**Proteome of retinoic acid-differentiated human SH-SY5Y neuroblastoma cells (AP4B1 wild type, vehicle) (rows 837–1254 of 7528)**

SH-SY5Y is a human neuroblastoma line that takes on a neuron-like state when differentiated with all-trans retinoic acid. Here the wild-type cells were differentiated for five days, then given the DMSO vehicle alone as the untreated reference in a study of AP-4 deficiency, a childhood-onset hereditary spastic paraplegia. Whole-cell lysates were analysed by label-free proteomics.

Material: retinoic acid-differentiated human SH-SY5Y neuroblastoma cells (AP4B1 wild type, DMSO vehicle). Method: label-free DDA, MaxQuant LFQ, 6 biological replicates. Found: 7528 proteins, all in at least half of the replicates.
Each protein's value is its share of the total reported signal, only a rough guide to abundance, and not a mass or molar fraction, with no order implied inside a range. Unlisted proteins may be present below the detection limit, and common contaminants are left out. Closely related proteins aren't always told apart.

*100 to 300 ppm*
ATP-binding cassette sub-family F member 1 (ABCF1); Medium-chain specific acyl-CoA dehydrogenase, mitochondrial (ACADM); Aconitate hydratase, mitochondrial (ACO2); Low molecular weight phosphotyrosine protein phosphatase (ACP1); Fatty acid CoA ligase Acsl3 (ACSL3); Actin-like protein 6A (ACTL6A); Alpha-actinin-1 (ACTN1); Actin-related protein 8 (ACTR8); Double-stranded RNA-specific adenosine deaminase (ADAR); ATPase family gene 2 protein homolog A (AFG2A); Acylglycerol kinase, mitochondrial (AGK); Glycogen debranching enzyme (AGL); Apoptosis-inducing factor 1, mitochondrial (AIFM1); Aminoacyl tRNA synthase complex-interacting multifunctional protein 2 (AIMP2); Aldo-keto reductase family 1 member A1 (AKR1A1); Ankyrin-2 (ANK2); Anthrax toxin receptor 2 (ANTXR2); Annexin A7 (ANXA7); AP-1 complex subunit mu-1 (AP1M1); AP-2 complex subunit mu (AP2M1); Acylamino-acid-releasing enzyme (APEH); Apoptosis inhibitor 5 (API5); Adipocyte plasma membrane-associated protein (APMAP).
Coatomer subunit delta (ARCN1); Rho GTPase-activating protein 1 (ARHGAP1); ADP-ribosylation factor-like protein 3 (ARL3); ADP-ribosylation factor-like protein 6-interacting protein 1 (ARL6IP1); Actin-related protein 2/3 complex subunit 1B (ARPC1B); Arsenite methyltransferase (AS3MT); Acid ceramidase (ASAH1); Arf-GAP with SH3 domain, ANK repeat and PH domain-containing protein 1 (ASAP1); Asparagine synthetase [glutamine-hydrolyzing] (ASNS); Sodium/potassium-transporting ATPase subunit alpha-1 (ATP1A1); Sodium/potassium-transporting ATPase subunit beta-1 (ATP1B1); ATP synthase F(0) complex subunit f, mitochondrial (ATP5MF); V-type proton ATPase subunit B, brain isoform (ATP6V1B2); V-type proton ATPase subunit G 1 (ATP6V1G1); Tyrosine-protein kinase BAZ1B (BAZ1B); Bcl-2-associated transcription factor 1 (BCLAF1); Bleomycin hydrolase (BLMH); Protein BUD31 homolog (BUD31); Multifunctional protein CAD (CAD); Calbindin (CALB1); Caldesmon (CALD1); Calpain small subunit 1 (CAPNS1); Cysteine--tRNA ligase, cytoplasmic (CARS1).
Caspase-3 (CASP3); Carbonyl reductase [NADPH] 1 (CBR1); Cystathionine beta-synthase (CBS); CD59 glycoprotein (CD59); CD81 antigen (CD81); Cadherin-2 (CDH2); Cyclin-dependent kinase 5 (CDK5); Cell cycle exit and neuronal differentiation protein 1 (CEND1); Chromosome alignment-maintaining phosphoprotein 1 (CHAMP1); Chromodomain-helicase-DNA-binding protein 4 (CHD4); Charged multivesicular body protein 2a (CHMP2A); Charged multivesicular body protein 4b (CHMP4B); Anamorsin (CIAPIN1); CDGSH iron-sulfur domain-containing protein 2 (CISD2); Creatine kinase U-type, mitochondrial (CKMT1A); Methylosome subunit pICln (CLNS1A); Clathrin light chain B (CLTB); Clathrin heavy chain 2 (CLTCL1); UMP-CMP kinase (CMPK1); CCHC-type zinc finger nucleic acid binding protein (CNBP); Cytosolic non-specific dipeptidase (CNDP2); CCR4-NOT transcription complex subunit 1 (CNOT1); Ciliary neurotrophic factor receptor subunit alpha (CNTFR).
Coatomer subunit beta (COPB1); Coatomer subunit epsilon (COPE); Coatomer subunit gamma-1 (COPG1); Coatomer subunit gamma-2 (COPG2); COP9 signalosome complex subunit 3 (COPS3); COP9 signalosome complex subunit 5 (COPS5); COP9 signalosome complex subunit 7b (COPS7B); Coronin-1A (CORO1A); Cytochrome c oxidase assembly protein COX20, mitochondrial (COX20); Cytochrome c oxidase subunit 6B1 (COX6B1); Cytochrome c oxidase subunit 7A2, mitochondrial (COX7A2); Copine-1 (CPNE1); Cleavage and polyadenylation specificity factor subunit 2 (CPSF2); Cleavage and polyadenylation specificity factor subunit 6 (CPSF6); Cold shock domain-containing protein E1 (CSDE1); Casein kinase II subunit alpha (CSNK2A1/CSNK2A3); Casein kinase II subunit beta (CSNK2B); C-terminal-binding protein 1 (CTBP1); Catenin beta-1 (CTNNB1); Lysosomal protective protein (CTSA); Cullin-3 (CUL3); Cytoplasmic FMR1-interacting protein 2 (CYFIP2); Cytochrome P450 26B1 (CYP26B1).
Dolichyl-diphosphooligosaccharide--protein glycosyltransferase subunit DAD1 (DAD1); DAZ-associated protein 1 (DAZAP1); Serine/threonine-protein kinase DCLK1 (DCLK1); Serine/threonine-protein kinase DCLK2 (DCLK2); Dynactin subunit 1 (DCTN1); Dynactin subunit 2 (DCTN2); DNA damage-binding protein 1 (DDB1); Nucleolar RNA helicase 2 (DDX21); 2,4-dienoyl-CoA reductase [(3E)-enoyl-CoA-producing], mitochondrial (DECR1); Density-regulated protein (DENR); 7-dehydrocholesterol reductase (DHCR7); ATP-dependent RNA helicase DHX15 (DHX15); H/ACA ribonucleoprotein complex subunit DKC1 (DKC1); Dihydrolipoyllysine-residue acetyltransferase component of pyruvate dehydrogenase complex, mitochondrial (DLAT); DnaJ homolog subfamily A member 1 (DNAJA1); DnaJ homolog subfamily B member 1 (DNAJB1); DnaJ homolog subfamily B member 11 (DNAJB11); Dynamin-1-like protein (DNM1L); Dynamin-2 (DNM2); Dipeptidyl peptidase 3 (DPP3); Protein dpy-30 homolog (DPY30); D-aminoacyl-tRNA deacylase 1 (DTD1); Deoxyuridine 5'-triphosphate nucleotidohydrolase, mitochondrial (DUT).
Cytoplasmic dynein 1 light intermediate chain 2 (DYNC1LI2); Dynein light chain Tctex-type 1 (DYNLT1); Eukaryotic translation elongation factor 1 epsilon-1 (EEF1E1); Eukaryotic translation initiation factor 2 subunit 2 (EIF2S2); Eukaryotic translation initiation factor 2 subunit 3 (EIF2S3/EIF2S3B); Eukaryotic translation initiation factor 3 subunit B (EIF3B); Eukaryotic translation initiation factor 3 subunit E (EIF3E); Eukaryotic translation initiation factor 3 subunit F (EIF3F); Eukaryotic translation initiation factor 3 subunit G (EIF3G); Eukaryotic translation initiation factor 3 subunit H (EIF3H); Eukaryotic translation initiation factor 3 subunit L (EIF3L); Eukaryotic initiation factor 4A-II (EIF4A2); Eukaryotic translation initiation factor 4E (EIF4E); Eukaryotic translation initiation factor 4 gamma 1 (EIF4G1); Eukaryotic translation initiation factor 5B (EIF5B); ELAV-like protein 1 (ELAVL1); ELAV-like protein 3 (ELAVL3); Elongin-C (ELOC); Emerin (EMD); BRCA2-interacting transcriptional repressor EMSY (EMSY); Protein enabled homolog (ENAH); Erlin-2 (ERLIN2); Endoplasmic reticulum resident protein 44 (ERP44).
Eukaryotic peptide chain release factor subunit 1 (ETF1); Exocyst complex component 4 (EXOC4); FAS-associated factor 2 (FAF2); Protein FAM98B (FAM98B); Phenylalanine--tRNA ligase alpha subunit (FARSA); Four and a half LIM domains protein 1 (FHL1); Mitochondrial fission 1 protein (FIS1); Peptidyl-prolyl cis-trans isomerase FKBP10 (FKBP10); Peptidyl-prolyl cis-trans isomerase FKBP2 (FKBP2); Filamin-B (FLNB); Flotillin-1 (FLOT1); Flotillin-2 (FLOT2); RNA-binding protein FXR1 (FXR1); Ras GTPase-activating protein-binding protein 2 (G3BP2); Lysosomal alpha-glucosidase (GAA); Glutamine amidotransferase-like class 1 domain-containing protein 3, mitochondrial (GATD3); Stalled ribosome sensor GCN1 (GCN1); Gamma-glutamyl hydrolase (GGH); Golgi apparatus protein 1 (GLG1); Glutaredoxin-3 (GLRX3); GMP synthase [glutamine-hydrolyzing] (GMPS); Guanine nucleotide-binding protein-like 1 (GNL1); Glucosamine-6-phosphate deaminase 1 (GNPDA1).
Glutathione peroxidase 1 (GPX1); Growth factor receptor-bound protein 2 (GRB2); Glutathione reductase, mitochondrial (GSR); Glutathione S-transferase Mu 3 (GSTM3); General transcription factor II-I (GTF2I); Histone deacetylase 2 (HDAC2); Hepatoma-derived growth factor-related protein 3 (HDGFL3); Vigilin (HDLBP); Probable E3 ubiquitin-protein ligase HECTD4 (HECTD4); Beta-hexosaminidase subunit alpha (HEXA); Beta-hexosaminidase subunit beta (HEXB); Protein Hikeshi (HIKESHI); Hydroxymethylglutaryl-CoA synthase, cytoplasmic (HMGCS1); Heterogeneous nuclear ribonucleoprotein H2 (HNRNPH2); Hypoxanthine-guanine phosphoribosyltransferase (HPRT1); Very-long-chain 3-oxoacyl-CoA reductase (HSD17B12); Peroxisomal multifunctional enzyme type 2 (HSD17B4); E3 ubiquitin-protein ligase HUWE1 (HUWE1); Isoamyl acetate-hydrolyzing esterase 1 homolog (IAH1); Isopentenyl-diphosphate Delta-isomerase 1 (IDI1); Insulin-like growth factor-binding protein 2 (IGFBP2); IgLON family member 5 (IGLON5); Interleukin-17 receptor D (IL17RD).
Importin-7 (IPO7); Ras GTPase-activating-like protein IQGAP1 (IQGAP1); Immunity-related GTPase family Q protein (IRGQ); Isochorismatase domain-containing protein 1 (ISOC1); Inositol-3-phosphate synthase 1 (ISYNA1); Inosine triphosphate pyrophosphatase (ITPA); Jupiter microtubule associated homolog 2 (JPT2); Lysine--tRNA ligase (KARS1); UPF0606 protein KIAA1549 (KIAA1549); Kinesin-like protein KIF21A (KIF21A); Kinesin-like protein KIFC1 (KIFC1); Importin subunit alpha-4 (KPNA3); Ragulator complex protein LAMTOR2 (LAMTOR2); Glutathione S-transferase LANCL1 (LANCL1); La-related protein 1 (LARP1); Leucine--tRNA ligase, cytoplasmic (LARS1); Mitochondrial proton/calcium exchanger protein (LETM1); Vesicular integral-membrane protein VIP36 (LMAN2); Prelamin-A/C (LMNA); Lon protease homolog, mitochondrial (LONP1); Leucine-rich repeat-containing protein 40 (LRRC40); Leucine-rich repeat-containing protein 47 (LRRC47); U6 snRNA-associated Sm-like protein LSm6 (LSM6).
Putative RNA-binding protein Luc7-like 1 (LUC7L); Luc7-like protein 3 (LUC7L3); Acyl-protein thioesterase 1 (LYPLA1); Melanoma-associated antigen D2 (MAGED2); Microtubule-associated protein 1 light chain 3 alpha (MAP1LC3A); Methionine--tRNA ligase, cytoplasmic (MARS1); DNA replication licensing factor MCM3 (MCM3); DNA replication licensing factor MCM6 (MCM6); DNA replication licensing factor MCM7 (MCM7); Malignant T-cell-amplified sequence 1 (MCTS1); NAD-dependent malic enzyme, mitochondrial (ME2); Glutathione S-transferase 3, mitochondrial (MGST3); Malectin (MLEC); MOB-like protein phocein (MOB4); 3-mercaptopyruvate sulfurtransferase (MPST); Small ribosomal subunit protein bS16m (MRPS16); DNA mismatch repair protein Msh2 (MSH2); RNA-binding protein Musashi homolog 2 (MSI2); ATP synthase F(0) complex subunit a (MT-ATP6); Cytochrome c oxidase subunit 2 (MT-CO2); Mitochondrial carrier homolog 2 (MTCH2); Matrix-remodeling-associated protein 7 (MXRA7); Myelin expression factor 2 (MYEF2).
Myosin-14 (MYH14); Unconventional myosin-Ib (MYO1B); Unconventional myosin-Vc (MYO5C); N-alpha-acetyltransferase 15, NatA auxiliary subunit (NAA15); Nicotinamide phosphoribosyltransferase (NAMPT); N-acetylneuraminate-9-phosphate synthase (NANS); Nuclear cap-binding protein subunit 1 (NCBP1); Nuclear receptor corepressor 1 (NCOR1); NADH dehydrogenase [ubiquinone] 1 alpha subcomplex subunit 5 (NDUFA5); NADH dehydrogenase [ubiquinone] 1 beta subcomplex subunit 11, mitochondrial (NDUFB11); NADH dehydrogenase [ubiquinone] iron-sulfur protein 3, mitochondrial (NDUFS3); NADH dehydrogenase [ubiquinone] iron-sulfur protein 4, mitochondrial (NDUFS4); Neurofilament light polypeptide (NEFL); Protein NipSnap homolog 2 (NIPSNAP2); Deaminated glutathione amidase (NIT1); Nucleolar and coiled-body phosphoprotein 1 (NOLC1); Nucleolar protein 58 (NOP58); Vesicle-fusing ATPase (NSF); ADP-sugar pyrophosphatase (NUDT5); Nuclear pore complex protein Nup205 (NUP205); Nuclear pore membrane glycoprotein 210 (NUP210); Nuclear pore glycoprotein p62 (NUP62); Succinyl-CoA:3-ketoacid coenzyme A transferase 1, mitochondrial (OXCT1).
Serine/threonine-protein kinase OSR1 (OXSR1); Polyadenylate-binding protein 4 (PABPC4); Serine/threonine-protein kinase PAK 2 (PAK2); Paralemmin-1 (PALM); PEST proteolytic signal-containing nuclear protein (PCNP); ProSAAS (PCSK1N); Programmed cell death protein 5 (PDCD5); Programmed cell death 6-interacting protein (PDCD6IP); Pyruvate dehydrogenase E1 component subunit alpha, somatic form, mitochondrial (PDHA1); E3 ubiquitin-protein ligase PDZRN3 (PDZRN3); Proline-, glutamic acid- and leucine-rich protein 1 (PELP1); Prefoldin subunit 1 (PFDN1); Prefoldin subunit 4 (PFDN4); ATP-dependent 6-phosphofructokinase, liver type (PFKL); Paired mesoderm homeobox protein 2A (PHOX2A); Peptidyl-prolyl cis-trans isomerase NIMA-interacting 1 (PIN1); Lysosomal phospholipase A and acyltransferase (PLA2G15); Phospholipase A-2-activating protein (PLAA); 1-phosphatidylinositol 4,5-bisphosphate phosphodiesterase beta-3 (PLCB3); 5'-3' exonuclease PLD3 (PLD3); Perilipin-3 (PLIN3); Proteolipid protein 2 (PLP2); Phosphomannomutase 2 (PMM2).
Pinin (PNN); Protein phosphatase methylesterase 1 (PPME1); Serine/threonine-protein phosphatase PP1-alpha catalytic subunit (PPP1CA); Serine/threonine-protein phosphatase 2A 56 kDa regulatory subunit gamma isoform (PPP2R5C); Calcineurin subunit B type 1 (PPP3R1); Serine/threonine-protein phosphatase 5 (PPP5C); Palmitoyl-protein thioesterase 1 (PPT1); Prolyl endopeptidase (PREP); Protein kinase C alpha type (PRKCA); Interferon-inducible double-stranded RNA-dependent protein kinase activator A (PRKRA); Protein arginine N-methyltransferase 5 (PRMT5); U4/U6 small nuclear ribonucleoprotein Prp31 (PRPF31); Pre-mRNA-processing factor 6 (PRPF6); Ribose-phosphate pyrophosphokinase 1 (PRPS1); Neurotrypsin (PRSS12); Proteasome subunit beta type-1 (PSMB1); Proteasome subunit beta type-2 (PSMB2); Proteasome subunit beta type-3 (PSMB3); Proteasome subunit beta type-4 (PSMB4); 26S proteasome non-ATPase regulatory subunit 6 (PSMD6); 26S proteasome non-ATPase regulatory subunit 8 (PSMD8); Proteasome activator complex subunit 3 (PSME3); Focal adhesion kinase 1 (PTK2).
Putative peptidyl-tRNA hydrolase PTRHD1 (PTRHD1); Poly(U)-binding-splicing factor PUF60 (PUF60); Glycogen phosphorylase, brain form (PYGB); Dihydropteridine reductase (QDPR); Ras-related protein Rab-35 (RAB35); Ras-related protein Rab-39B (RAB39B); Ras-related protein Rab-3D (RAB3D); Ras-related protein Rab-43 (RAB43); Ras-related protein Ral-A (RALA); Rap1 GTPase-GDP dissociation stimulator 1 (RAP1GDS1); Histone-binding protein RBBP7 (RBBP7); RNA-binding protein 3 (RBM3); RNA-binding protein 39 (RBM39); RNA-binding protein 4 (RBM4); Retinol dehydrogenase 11 (RDH11); Receptor expression-enhancing protein 5 (REEP5); Proto-oncogene tyrosine-protein kinase receptor Ret (RET); Raftlin (RFTN1); GTP-binding protein Rheb (RHEB); Aminopeptidase B (RNPEP); RNA-binding protein with serine-rich domain 1 (RNPS1); Replication protein A 14 kDa subunit (RPA3); Ribosomal protein eL42-like (RPL36AL).
Remodeling and spacing factor 1 (RSF1); Rotatin (RTTN); Protein RUFY3 (RUFY3); Scaffold attachment factor B2 (SAFB2); NAD(+) hydrolase SARM1 (SARM1); Secretory carrier-associated membrane protein 1 (SCAMP1); Succinate dehydrogenase [ubiquinone] flavoprotein subunit, mitochondrial (SDHA); Protein transport protein Sec61 subunit beta (SEC61B); Protein transport protein Sec61 subunit gamma (SEC61G); Selenoprotein H (SELENOH); Septin-11 (SEPTIN11); Serpin B6 (SERPINB6); Splicing factor 1 (SF1); Splicing factor 3A subunit 2 (SF3A2); Splicing factor 3B subunit 4 (SF3B4); Sideroflexin-1 (SFXN1); Adapter SH3BGRL (SH3BGRL); Serine hydroxymethyltransferase, mitochondrial (SHMT2); Superkiller complex protein 8 (SKIC8); Tricarboxylate transport protein, mitochondrial (SLC25A1); SRA stem-loop-interacting RNA-binding protein, mitochondrial (SLIRP); SWI/SNF-related matrix-associated actin-dependent regulator of chromatin subfamily A member 4 (SMARCA4); SWI/SNF complex subunit SMARCC1 (SMARCC1).
Structural maintenance of chromosomes protein 3 (SMC3); Alpha-synuclein (SNCA); U5 small nuclear ribonucleoprotein 40 kDa protein (SNRNP40); U2 small nuclear ribonucleoprotein A' (SNRPA1); U2 small nuclear ribonucleoprotein B'' (SNRPB2); SNW domain-containing protein 1 (SNW1); Sorting nexin-6 (SNX6); Signal peptidase complex subunit 1 (SPCS1); Signal peptidase complex subunit 2 (SPCS2); Serine palmitoyltransferase 1 (SPTLC1); Signal recognition particle subunit SRP68 (SRP68); Signal recognition particle subunit SRP72 (SRP72); Serine/arginine repetitive matrix protein 1 (SRRM1); Serrate RNA effector molecule homolog (SRRT); Serine/arginine-rich splicing factor 10 (SRSF10); Serine/arginine-rich splicing factor 9 (SRSF9); Translocon-associated protein subunit delta (SSR4); STE20/SPS1-related proline-alanine-rich protein kinase (STK39); Spermatid perinuclear RNA-binding protein (STRBP); Dolichyl-diphosphooligosaccharide--protein glycosyltransferase subunit STT3A (STT3A); Syntaxin-binding protein 1 (STXBP1); Succinate--CoA ligase [ADP-forming] subunit beta, mitochondrial (SUCLA2); Succinate--CoA ligase [ADP/GDP-forming] subunit alpha, mitochondrial (SUCLG1).
Small ubiquitin-related modifier 1 (SUMO1); Tubulin-specific chaperone D (TBCD); Transcription elongation factor A protein 1 (TCEA1); Treacle protein (TCOF1); Protein TFG (TFG); THO complex subunit 2 (THOC2); THUMP domain-containing protein 1 (THUMPD1); TIR domain-containing adapter molecule 2 (TICAM2/TMED7); TIP41-like protein (TIPRL); Transducin-like enhancer protein 3 (TLE3); Talin-2 (TLN2); Transmembrane protein 33 (TMEM33); Tropomodulin-1 (TMOD1); Thiol S-methyltransferase TMT1A (TMT1A); Protein O-mannosyl-transferase TMTC2 (TMTC2); Thioredoxin-related transmembrane protein 1 (TMX1); Thioredoxin-related transmembrane protein 4 (TMX4); Transportin-1 (TNPO1); Transportin-2 (TNPO2); Tensin-3 (TNS3); Mitochondrial import receptor subunit TOM70 (TOMM70); DNA topoisomerase 2-beta (TOP2B); Torsin-1A-interacting protein 1 (TOR1AIP1).
TP53-binding protein 1 (TP53BP1); Tumor protein D54 (TPD52L2); Tropomyosin beta chain (TPM2); Nucleoprotein TPR (TPR); Targeting protein for Xklp2 (TPX2); Heat shock protein 75 kDa, mitochondrial (TRAP1); TSC22 domain family protein 1 (TSC22D1); Translin-associated protein X (TSNAX); Tubulin beta-4A chain (TUBB4A); Twinfilin-2 (TWF2); Ubiquitin-like modifier-activating enzyme 6 (UBA6); Ubiquitin-conjugating enzyme E2 variant 2 (UBE2V2); Ubiquilin-1 (UBQLN1); Regulator of nonsense transcripts 1 (UPF1); Cytochrome b-c1 complex subunit Rieske, mitochondrial (UQCRFS1/UQCRFS1P1); General vesicular transport factor p115 (USO1); Vesicle-associated membrane protein 3 (VAMP3); Vesicle-associated membrane protein-associated protein A (VAPA); Vesicle-associated membrane protein-associated protein B/C (VAPB); Valine--tRNA ligase (VARS1); Vinculin (VCL); Vacuolar protein sorting-associated protein 26A (VPS26A); Vacuolar protein sorting-associated protein 29 (VPS29).
Tyrosine--tRNA ligase, cytoplasmic (YARS1); YTH domain-containing family protein 2 (YTHDF2); Zinc finger protein 428 (ZNF428); Zyxin (ZYX).